Sus scrofa FABP4 (Fatty acid-binding protein, adipocyte)

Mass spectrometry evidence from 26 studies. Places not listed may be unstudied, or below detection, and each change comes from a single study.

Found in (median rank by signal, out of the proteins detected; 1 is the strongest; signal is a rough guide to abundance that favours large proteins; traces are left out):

fermented sausage (Sus scrofa with Lactococcus lactis) — #48 of 1900 (1 study)
longissimus dorsi muscle — #240 of 5100 (1 study)
breast — #170 of 2200 (1 study)
monocyte-derived macrophages (Sus scrofa with African swine fever virus) — #86 of 560 (1 study)
skeletal muscle (upper arm) — #180 of 1600 (1 study)
glomerulus — #210 of 1400 (1 study)
heart left ventricle — #220 of 1300 (1 study)
skeletal muscle (thigh) — #280 of 1700 (1 study)
heart — #290 of 1700 (3 studies, 240 to 400)
skeletal muscle — #320 of 1800 (4 studies, 240 to 440)
monocyte-derived macrophages — #160 of 370 (1 study)
biceps femoris muscle — #260 of 910 (1 study)
pancreas — #720 of 6500 (2 studies, 680 to 760)
artery — #440 of 2100 (1 study)
adenohypophysis — #500 of 2600 (1 study)
cerebrospinal fluid — #270 of 740 (1 study)
heart — #480 of 1400 (1 study)
triceps brachii muscle — #410 of 950 (1 study)
vocal fold — #560 of 1600 (1 study)
lung lower lobe — #880 of 3200 (1 study)
lung — #910 of 2800 (2 studies, 340 to 1500)
lung upper lobe — #1100 of 2900 (1 study)
kidney — #1200 of 3300 (1 study)
distal colon — #1300 of 3200 (1 study)
lung — #2400 of 6100 (1 study)
endometrium — #2300 of 5100 (1 study)
proximal colon — #1900 of 3500 (1 study)
granulosa cells — #2300 of 4300 (1 study)

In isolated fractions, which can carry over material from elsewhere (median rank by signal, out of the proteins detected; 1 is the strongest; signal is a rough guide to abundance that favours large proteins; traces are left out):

wastewater, soluble fraction (Homo sapiens with Sus scrofa with Gallus gallus with Bos taurus with Rattus norvegicus with Mus musculus) — #140 of 620 (1 study)
artery, decellularized extracellular matrix — #360 of 2400 (1 study)
kidney, cytosol — #390 of 1600 (1 study)

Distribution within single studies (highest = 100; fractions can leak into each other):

distal colon 100, proximal colon 83, jejunum 49

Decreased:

adenohypophysis of 6-month-old pigs; GHR knockout vs wild type: 4.7× (n=4)

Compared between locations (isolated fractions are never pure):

gastrointestinal mucus of adult pig; jejunum vs proximal colon: 1.7× lower (n=3)